== aroK, Shikimate kinase in Clostridioides difficile [Q187E9] ==

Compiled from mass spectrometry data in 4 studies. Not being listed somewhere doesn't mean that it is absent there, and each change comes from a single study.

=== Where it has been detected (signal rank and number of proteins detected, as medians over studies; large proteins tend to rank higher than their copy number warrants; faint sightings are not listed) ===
cultured cells: no. 460 of 1600 (3 studies, 380 to 600)
spores: no. 520 of 1100 (1 study)
cultured cells (Clostridioides difficile with Agathobacter rectalis): no. 800 of 1700 (1 study)

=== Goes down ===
co-culture with Agathobacter rectalis vs mono-culture [Clostridioides difficile 630 grown anaerobically in mGAM medium]: 1.5x (n=4)